**TWF2 – Twinfilin actin binding protein 2, Sus scrofa**

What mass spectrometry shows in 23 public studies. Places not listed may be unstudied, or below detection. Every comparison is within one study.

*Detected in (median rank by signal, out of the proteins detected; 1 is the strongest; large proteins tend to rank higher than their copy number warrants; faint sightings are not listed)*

- peripheral blood mononuclear cells — rank 230 of 2800 (1 study)
- airway leukocytes — rank 470 of 2400 (1 study)
- pancreatic ductal organoids — rank 1000 of 8300 (1 study)
- lung lower lobe — rank 640 of 3200 (1 study)
- caudate nucleus — rank 890 of 5100 (1 study)
- cerebral cortex — rank 860 of 4600 (1 study)
- left ventricle — rank 900 of 5000 (1 study)
- lung upper lobe — rank 700 of 2900 (1 study)
- right atrium — rank 930 of 5200 (1 study)
- right ventricle — rank 930 of 5000 (1 study)
- left atrium — rank 990 of 5200 (1 study)
- longissimus dorsi muscle — rank 980 of 5100 (1 study)
- lung — rank 950 of 4200 (2 studies, 880 to 1000)
- lung — rank 1100 of 4600 (1 study)
- jejunum (Sus scrofa domesticus with Porcine epidemic diarrhea virus) — rank 600 of 1300 (1 study)
- jejunum — rank 650 of 1300 (1 study)
- granulosa cells — rank 1100 of 3100 (1 study)
- endometrium — rank 1500 of 5100 (1 study)
- heart left ventricle — rank 1300 of 3500 (1 study)
- proximal colon — rank 1300 of 3500 (1 study)
- IPEC-J2 cells — rank 1000 of 2000 (1 study)
- skeletal muscle — rank 1200 of 3000 (1 study)
- pituitary gland — rank 1900 of 6400 (1 study)
- cecum — rank 1500 of 3500 (1 study)
- anterior pituitary cells — rank 2100 of 6400 (1 study)
- artery — rank 1300 of 2100 (1 study)
- stomach fundus — rank 1500 of 2400 (1 study)
- liver — rank 2500 of 5600 (1 study)
- distal colon — rank 2000 of 3200 (1 study)
- kidney — rank 2200 of 3300 (1 study)
- stomach pylorus — rank 2100 of 3000 (1 study)
- pancreas — rank 3300 of 6500 (2 studies, 3200 to 3500)

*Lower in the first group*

- 6 months vs 0 months old, small-body Lijiang pigs — longissimus dorsi muscle of small-body Lijiang pigs — 1.8-fold (n=3)